Title: Negative growth regulatory protein NGR1 (NGR1), Saccharomyces cerevisiae [P32831]

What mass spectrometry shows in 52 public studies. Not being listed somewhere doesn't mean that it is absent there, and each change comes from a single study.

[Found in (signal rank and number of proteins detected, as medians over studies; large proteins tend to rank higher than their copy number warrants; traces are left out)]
* cultured cells  rank 2000 of 3700 (43 studies, middle half 1500 to 2200)
* colonies  rank 1700 of 2500 (1 study)

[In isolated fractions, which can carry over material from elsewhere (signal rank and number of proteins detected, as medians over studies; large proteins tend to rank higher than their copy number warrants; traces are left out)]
* cultured cells, chromatin  rank 720 of 4600 (1 study)
* cultured cells, soluble fraction  rank 610 of 2100 (1 study)

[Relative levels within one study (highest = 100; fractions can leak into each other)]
* fractions of cultured cells: 30 kDa filter retentate 100, 50 kDa filter retentate 28, 100 kDa filter retentate 14

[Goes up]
* wild-type Saccharomyces cerevisiae cells grown in SCD medium | tunicamycin (4 h) vs untreated, in rpn4 deletion cells | 1.9-fold (n=4)
* Saccharomyces cerevisiae BY4741 cells | 2 h glycerol at 37°C vs glucose, wild type | 1.9-fold (n=4)
* Saccharomyces cerevisiae cells | ethanol vs glucose as carbon source, wild type | 1.7-fold (n=4)

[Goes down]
* BY4741 yeast cells | NatB catalytic subunit (naa20) knockout vs wild type, both in synthetic complete medium at 30 °C | 3.2-fold (n=4)
* Saccharomyces cerevisiae cells | 2 h recovery vs YPE growth, wild type | 1.8-fold (n=3)

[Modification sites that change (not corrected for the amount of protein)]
* S459 phosphorylation (P32831): Saccharomyces cerevisiae cells grown in synthetic dextrose complete medium | rapamycin for 1 h vs untreated, in npr1 deletion cells | 1.6-fold lower (n=3)
* S459 phosphorylation (P32831): Saccharomyces cerevisiae wild-type cells grown in synthetic dextrose complete medium | nitrogen starvation vs exponential growth, wild type | 1.7-fold lower (n=6)
* S459 phosphorylation (P32831): Saccharomyces cerevisiae BY4741 cells | starvation vs exponential growth | 3-fold higher (n=2)
* S462 phosphorylation (P32831): Saccharomyces cerevisiae wild-type cells grown in synthetic dextrose complete medium | nitrogen starvation vs exponential growth, wild type | 4.3-fold lower (n=6)
* S463 phosphorylation (P32831): Saccharomyces cerevisiae cells grown in synthetic dextrose complete medium | rapamycin for 1 h vs untreated, in npr1 deletion cells | 12-fold lower (n=3)
* S463 phosphorylation (P32831): Saccharomyces cerevisiae wild-type cells grown in synthetic dextrose complete medium | nitrogen starvation vs exponential growth, wild type | 4.6-fold lower (n=6)
* S524 phosphorylation (P32831): Saccharomyces cerevisiae cells grown in SD medium | 8 days of starvation vs exponential growth, both untreated | 6.3-fold higher (n=3)
* S524 phosphorylation (P32831): Saccharomyces cerevisiae wild-type cells grown in synthetic dextrose complete medium | nitrogen starvation vs exponential growth, wild type | 3.7-fold lower (n=6)
* S524 phosphorylation (P32831): Saccharomyces cerevisiae BY4741 cells | starvation vs exponential growth | 6.2-fold higher (n=2)
* T270 phosphorylation (P32831): Saccharomyces cerevisiae wild-type cells grown in synthetic dextrose complete medium | nitrogen starvation vs exponential growth, wild type | 1.8-fold lower (n=6)
* T637 phosphorylation (P32831): Saccharomyces cerevisiae cells grown in synthetic dextrose complete medium | rapamycin for 1 h vs untreated, in npr1 deletion cells | 2.2-fold higher (n=3)
* T637 phosphorylation (P32831): Saccharomyces cerevisiae wild-type cells grown in synthetic dextrose complete medium | nitrogen starvation vs exponential growth, wild type | 1.7-fold higher (n=6)